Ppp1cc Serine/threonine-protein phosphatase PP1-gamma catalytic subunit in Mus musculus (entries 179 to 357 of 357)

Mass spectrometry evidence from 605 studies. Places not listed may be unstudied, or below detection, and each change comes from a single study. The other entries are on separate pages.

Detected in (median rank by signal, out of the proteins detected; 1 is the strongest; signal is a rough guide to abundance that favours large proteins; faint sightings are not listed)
stomach | #2400 of 7700 (3 studies, 2300 to 2600)
calvarial osteoblasts | #1900 of 4800 (1 study)
pancreas | #2300 of 7000 (3 studies, 1000 to 3200)
Hoxb8-derived neutrophils | #1700 of 3900 (1 study)
alveolar macrophages | #1800 of 4000 (1 study)
forearm bone | #2200 of 6400 (1 study)
CGR8 cells | #2200 of 6000 (1 study)
bone marrow-derived dendritic cells | #1500 of 2900 (2 studies, 1400 to 1700)
motor cortex | #1300 of 2100 (1 study)
gonadal adipose tissue | #2300 of 6400 (1 study)
bone marrow-derived macrophages (Mus musculus with Mycobacterium avium) | #1300 of 2100 (1 study)
MutuDC cells | #2300 of 6400 (1 study)
1-cell embryo | #1300 of 2000 (2 studies, 960 to 1700)
GT1-7 cells | #1800 of 3700 (1 study)
NIH-3T3 cells | #2000 of 4900 (7 studies, 410 to 2800)
left atrium | #2100 of 5300 (2 studies, 1400 to 2900)
skeletal muscle | #1900 of 4200 (6 studies, 1600 to 2800)
cortical GFP-negative cells | #1700 of 3200 (1 study)
lung neutrophils | #1900 of 4000 (2 studies, 1600 to 2200)
blood myeloid cells | #2300 of 6000 (1 study)
liver endothelial cells | #1900 of 4100 (1 study)
blood basophils | #1800 of 3700 (1 study)
back skin | #1800 of 3600 (1 study)
brain endothelial cells | #2200 of 5500 (3 studies, 1200 to 2500)
nucleus pulposus | #2000 of 4300 (1 study)
tibialis anterior muscle | #1600 of 2800 (1 study)
hepatocytes | #2500 of 6600 (3 studies, 530 to 3100)
mesangial cells | #1800 of 3500 (1 study)
bone marrow-derived dendritic cells (Mus musculus with Murine coronavirus) | #1600 of 2600 (1 study)
forepaw | #1800 of 3500 (1 study)
pelvis | #2500 of 6100 (1 study)
Paneth cells | #2200 of 4600 (1 study)
Y1 cells | #1900 of 3400 (1 study)
soleus muscle | #2200 of 4800 (3 studies, 1200 to 3400)
cerebrospinal fluid | #1700 of 2800 (1 study)
podocytes | #2400 of 5500 (2 studies, 2000 to 2800)
cancer-associated fibroblasts | #2400 of 5500 (1 study)
epididymal white adipose tissue | #2400 of 5500 (4 studies, 2100 to 3200)
lens fiber cells | #1600 of 2400 (1 study)
LM3 cells | #2500 of 5800 (1 study)
MPC3 cells | #1700 of 2500 (1 study)
right atrium | #2500 of 5500 (2 studies, 1800 to 3200)
heart | #2300 of 4700 (12 studies, middle half 2100 to 2900)
AML cells | #2500 of 5600 (1 study)
bone marrow monocytes | #2200 of 4100 (1 study)
Paneth cells (Mus musculus with Salmonella enterica) | #2300 of 4600 (1 study)
naive CD4+ T cells | #2100 of 3800 (2 studies, 1800 to 2400)
skin fibroblasts | #2500 of 5400 (1 study)
distal colon | #2600 of 6000 (1 study)
blood progenitor cells | #3100 of 8300 (1 study)
left ventricle | #2400 of 4900 (4 studies, 1500 to 3400)
bone marrow neutrophils | #2200 of 4000 (3 studies, 1400 to 2200)
hepatoma cells | #3200 of 8600 (1 study)
B cells | #2700 of 6000 (3 studies, 2000 to 5100)
proximal colon | #2800 of 5900 (1 study)
gastrocnemius muscle | #2100 of 3400 (5 studies, 470 to 2900)
activated CD4+ T cells | #2500 of 4600 (2 studies, 1700 to 3200)
lung fibroblasts | #3100 of 7100 (1 study)
CLU177 cells | #2300 of 4100 (1 study)
brown adipose tissue | #2500 of 4600 (7 studies, 750 to 3000)
heart left ventricle | #2500 of 4600 (2 studies, 2300 to 2600)
cortico-hippocampal neurons | #2300 of 3800 (1 study)
glomerular endothelial cells | #2300 of 4000 (1 study)
quadriceps muscle | #2400 of 4200 (2 studies, 1600 to 3200)
fetal liver HSPCs | #2300 of 3800 (1 study)
induced regulatory T cells | #2300 of 3800 (1 study)
preosteoclasts | #2900 of 5600 (1 study)
B16 cells | #2900 of 5600 (1 study)
kidney medullary cells | #2500 of 4200 (1 study)
liver | #3000 of 5700 (43 studies, middle half 2400 to 3500)
cecum | #2500 of 4200 (1 study)
Ba/F3 cells | #2900 of 5300 (2 studies, 2800 to 2900)
bone marrow pro/pre-B cells | #2700 of 4200 (1 study)
intestine | #3300 of 6000 (4 studies, 1500 to 4300)
liver sinusoidal endothelial cells | #3500 of 6500 (1 study)
prefrontal cortex | #3400 of 6200 (3 studies, 2100 to 3800)
liver-recruited macrophages | #3000 of 4600 (1 study)
hippocampal graft (Homo sapiens with Mus musculus) | #3900 of 7600 (1 study)
fibroblasts | #3600 of 6400 (2 studies, 1800 to 5400)
LLC cells | #3400 of 5500 (1 study)
spinal cord neural stem cells | #3400 of 5400 (1 study)
lymph node T cells | #4000 of 7000 (1 study)
lung adenocarcinoma cells | #3600 of 5500 (1 study)
E0771 cells | #3700 of 6000 (1 study)
diaphragm | #3800 of 6100 (1 study)
embryo head | #4500 of 7400 (1 study)
N9 microglia | #4200 of 6300 (1 study)
B16-F10 cells | #4600 of 7400 (1 study)

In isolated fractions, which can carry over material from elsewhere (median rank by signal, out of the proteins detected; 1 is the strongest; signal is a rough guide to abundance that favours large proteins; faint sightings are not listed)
T-cell blasts, T-cell immunological synaptosomes | #160 of 3300 (1 study)
hippocampus, cytosol | #410 of 7800 (1 study)
cerebral cortex, cytosol | #440 of 8200 (1 study)
cerebral cortex, synaptosomes | #530 of 8100 (1 study)
C2C12 cells, nucleus | #460 of 5800 (1 study)
cultured cancer cell lines, extracellular vesicles | #250 of 1400 (1 study)
pluripotent stem cells, chromatin | #520 of 5600 (1 study)
pachytene/diplotene/diakinesis spermatocytes, chromatin | #320 of 2000 (1 study)
bone marrow, cytoplasm | #670 of 7300 (1 study)
hippocampus, synaptosomes | #520 of 4000 (4 studies, 400 to 810)
T-cell blasts, exosomes | #500 of 3100 (1 study)
hippocampus, P2 membrane fraction | #540 of 2900 (1 study)
striatum, synaptosomes | #950 of 7800 (1 study)
brain, mitochondria | #650 of 3100 (1 study)
small intestinal epithelial cells, cytosol | #830 of 4900 (1 study)
forebrain excitatory neurons, nucleus | #550 of 2100 (1 study)
frontal cortex, synaptosomes | #680 of 3000 (1 study)
embryonic stem cells, nuclear extract | #740 of 3200 (2 studies, 740 to 750)
bone marrow, membranes | #1200 of 8500 (1 study)
gastrocnemius muscle, soluble fraction | #880 of 4300 (1 study)
primary myoblasts, cytoplasm | #870 of 3800 (1 study)
brain endothelial cells, extracellular vesicles | #1100 of 4900 (1 study)
embryonic stem cells, nucleus | #1100 of 5400 (2 studies, 780 to 1400)
stem cells, chromatin | #1000 of 4300 (1 study)
embryonic stem cells, chromatin | #990 of 3900 (4 studies, 410 to 1200)
E0771 LM2 cells, plasma membrane | #970 of 3300 (1 study)
small intestinal epithelial cells, membranes | #1400 of 6400 (1 study)
C2C12 cells, cytoplasm | #1500 of 6900 (1 study)
cerebral cortex, synaptoneurosomes | #1400 of 5500 (2 studies, 470 to 2300)
brain and spinal cord, myelin | #1300 of 4400 (1 study)
gonadal white adipocytes, culture medium | #2000 of 6900 (1 study)
brain microvessels, microvascular fragments | #2500 of 9100 (1 study)

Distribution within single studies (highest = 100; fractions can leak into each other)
blastocyst 100, morula 93, 8-cell embryo 83, 4-cell embryo 73, down to MII oocytes 43
cultured microglia 100, microglia 68, BV-2 cells 48
brain 100, kidney 44, liver 27
brain 100, small intestine 67, lung 55, kidney 52, down to liver 24
dorsal spinal cord 100, sciatic nerve 67, dorsal root ganglion 54, paw skin 50
fractions of 4T1 cells: small extracellular vesicles 100, blebbisomes 91, large extracellular vesicles 87, motile vesicles 39, down to 2800 g pellet 38

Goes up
3T3-L1 adipocytes differentiated in culture; Lactobacillus reuteri lysate vs untreated, day 8 of differentiation: 1.6-fold (n=4)
blastocysts from C57BL/6J female x PWK/PhJ male mice, cultured in vitro from 8-cell embryos vs full-grown oocytes of C57BL/6J female mice; blastocyst vs full-grown oocyte: 2.1-fold (n=2)
sorted CD45-intermediate B220-intermediate IgM-negative pro- and pre-B cell precursors from bone marrow of mice; leukemia with heterozygous mutant IL7R vs control pro/pre-B cells: 2.8-fold (n=3)
sorted CD45-intermediate B220-intermediate IgM-negative pro- and pre-B cell precursors from bone marrow of mice; leukemia with homozygous mutant IL7R vs control pro/pre-B cells: 3.1-fold (n=3)
mouse embryonic fibroblasts and early iPSC colonies during reprogramming with Yamanaka factors; day 3 vs day 0 of reprogramming, wild-type: 1.9-fold (n=3)
liver of male C57BL/6 mice; CCl4 vs olive oil control: 1.3-fold (n=3)
quiescent primary lung fibroblasts from mice, grown to confluence in culture; 450 mOsm/l medium vs 350 mOsm/l control, both at 37 °C: 1.3-fold (n=2)
oocytes isolated from mouse ovaries; postnatal day 15 vs day 10: 1.7-fold (n=6)
right ventricle of mice; Pkp2 conditional knockout vs control: 1.5-fold (n=5)
sorted male germ cells from mouse testis; early diplotene vs late pachytene spermatocytes: 1.6-fold (n=3)

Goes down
single pre-implantation mouse embryos; mTOR inhibitor (5 days) vs normal E4.5: 1.6-fold (n=4)
FACS-sorted blood progenitor cells from mice; GATA-2 -77 enhancer mutant vs wild type: 1.5-fold (n=3)
bone marrow-derived macrophages from C57BL/6 mice differentiated in culture with M-CSF; PGN4.9 nanoadjuvant vs no nanoadjuvant, in IL-4-polarised macrophages: 4.2-fold (n=3)
brown adipose tissue of mice; 12 weeks high-fat diet vs chow diet, in wild type: 1.3-fold (n=4)
cultured mouse cells with mutant ZNG1 vs cultured mouse cells with wild-type ZNG1; ZNG1 mutant vs wild type, both with Beng50: 1.5-fold (n=4)
mouse E14Tg2a embryonic stem cells; serum/LIF steady state vs 2iL ground state: 1.6-fold (n=3)
mouse E14Tg2a embryonic stem cells; 2iL to serum/LIF for 1 day vs 2iL: 1.7-fold (n=3)
mouse embryonic stem cell-derived gastruloids; 96 h vs 0 h: 1.5-fold (n=3)
mouse embryonic stem cell-derived gastruloids; 120 h vs 0 h: 1.6-fold (n=3)
inguinal white adipose tissue of adult male C57BL/6J mice; high-fat diet-induced obesity vs chow-fed control: 1.5-fold (n=5)
liver of male C57BL/6 mice; NPLC0393 vs no NPLC0393, both with CCl4: 1.4-fold (n=3)
oocyte-like cells (mini-oocytes) induced in culture from mouse embryonic stem cells vs fully grown oocytes collected from ovaries of mice; 4F mini-oocytes (day 21) vs in vivo fully grown oocytes: 1.7-fold (n=3)
mouse NIH-3T3 fibroblasts; valinomycin with oleic acid vs valinomycin alone: quantified only in Valinomycin (n=3)
primary myoblasts isolated from mouse gastrocnemius muscle and expanded in culture; ERK inhibitor (24 h) vs DMSO: 2-fold (n=3)
synaptic membrane fraction from striatum of mice; glutamatergic neuron-specific Fbxo7 knockout vs wild type: 1.7-fold (n=3)
testis of 11-month-old male mice; human aromatase overexpression (AROM+) vs wild type: 1.6-fold (n=3)
testes of adult mice; Mov10l1 conditional knockout vs littermate control: 2.1-fold (n=5)

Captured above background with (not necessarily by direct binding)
microcystin-LR bead pull-downs from mouse embryonic fibroblasts; microcystin-LR beads vs empty beads, double knockout cells: 11-fold (n=3)
streptavidin pull-downs of EdU-labelled DNA-bound proteins from murine polyomavirus-infected C57 mouse embryonic fibroblasts; EdU pulse-chase (2 h) vs DMSO control with 2 h chase: quantified only in Chase EdU (n=5)
EU-RNA click-chemistry pull-downs from mouse embryonic stem cells; EU-labelled vs no-EU control, 6 h of NANOG degradation: quantified only in EU 6 h (n=3)
streptavidin pull-downs of biotinylated proteins from S-phase synchronized mouse NIH3T3 cells; MCM2-TurboID pull-down vs control: 3.1-fold (n=2)
streptavidin pull-downs of biotinylated proteins from S-phase synchronized mouse NIH3T3 cells; POLE3-TurboID pull-down vs control: 3.3-fold (n=2)
pull-downs with biotinylated peptides from sciatic nerve axoplasm of mice; R3 peptide pull-down vs A3 control peptide pull-down: quantified only in R3 peptide (n=3)
anti-EED pull-downs from mouse trophoblast stem cells; EED pull-down from wild-type vs Eed knockout cells: quantified only in wild type (n=3)
streptavidin pull-downs from ventral midbrain of adult mice with APEX2 expressed in dopaminergic neurons; APEX2 labeling vs APEX2-negative control: quantified only in VM APEX2 (n=4)

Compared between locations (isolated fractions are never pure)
extracellular vesicles from mouse 4T1 breast cancer cells; MoVes vs small EVs: 2.3-fold lower (n=3)
extracellular vesicles from mouse 4T1 breast cancer cells; MoVes vs large EVs: 2.6-fold lower (n=3)
Mus musculus; brain capillary fraction vs whole brain lysate: 2.5-fold lower (n=4)
Mus musculus; isolated brain endothelial cells vs full brain tissue: 2.2-fold lower (n=4)
Mus musculus synaptic membranes; cerebellum vs hippocampus, males: 6.8-fold higher (n=4)
Mus musculus; GFP-positive interneurons vs GFP-negative cells, both sham: 2.2-fold higher (n=6)
Mus musculus; dorsal spinal cord vs dorsal root ganglia: 1.9-fold higher (n=6)
Mus musculus; kidney vs brain: 2.3-fold lower (n=2)
Mus musculus nuclear extract; kidney vs liver, ZT10: 2.6-fold higher (n=3)
heart tissue of mice; left atrium vs left ventricle: 2-fold higher (n=3)
Mus musculus; liver vs brain: 3.8-fold lower (n=2)
Mus musculus nuclear extract; lung vs liver, ZT7: 2.7-fold higher (n=3)
Mus musculus nuclear extract; lung vs liver, ZT10: 5.2-fold higher (n=3)
Mus musculus; mesangial cells vs endothelial cells: 1.6-fold higher (n=5)
Mus musculus; sorted mast cells vs total peritoneal exudate cells: 2.2-fold higher (n=6)
Mus musculus T-cell blasts; TIS vs parental cell lysate: 3-fold higher (n=3)
Mus musculus T-cell blasts; TIS vs parental cell lysate: 1.8-fold higher (n=3)
Mus musculus T-cell blasts; exosomes vs parental cell lysate: 2.6-fold higher (n=3)